Caenorhabditis elegans CELE_F45D11.14, AAA domain-containing protein

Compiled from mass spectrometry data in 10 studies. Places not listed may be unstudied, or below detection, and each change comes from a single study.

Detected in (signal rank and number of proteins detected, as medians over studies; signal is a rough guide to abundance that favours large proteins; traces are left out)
- dauer larva — no. 1 of 3100 (1 study)
- larva — no. 22 of 3300 (1 study)
- whole body (Caenorhabditis elegans with Salmonella enterica) — no. 60 of 320 (1 study)
- whole animal — no. 580 of 2200 (3 studies, 15 to 940)
- young adult — no. 1100 of 5200 (2 studies, 620 to 1600)
- gonad — no. 1100 of 2500 (1 study)
- intestine — no. 1300 of 2100 (1 study)

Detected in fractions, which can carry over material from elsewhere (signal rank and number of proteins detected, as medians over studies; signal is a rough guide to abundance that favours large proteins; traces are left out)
- whole-animal lysate, soluble fraction — no. 82 of 4000 (1 study)
- whole-animal lysate, insoluble fraction — no. 160 of 2700 (1 study)

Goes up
- cisplatin (300 ug/ml, 6 h) vs untreated — 1-day-old adult Caenorhabditis elegans wild-type worms — 2.6x (n=4)

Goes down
- L3 larvae (exiting dauer) vs dauer larvae — whole daf-2(e1370) mutant Caenorhabditis elegans larvae — 9.9x (n=3)
- ufd-3 mutant vs wild type — whole Caenorhabditis elegans worms — 3x (n=3)
- 200 µg/mL silica nanoparticles vs water mock control — whole 4-day-old adult Caenorhabditis elegans EG1285 unc-47p::GFP GABAergic reporter worms — 6.9x (n=6)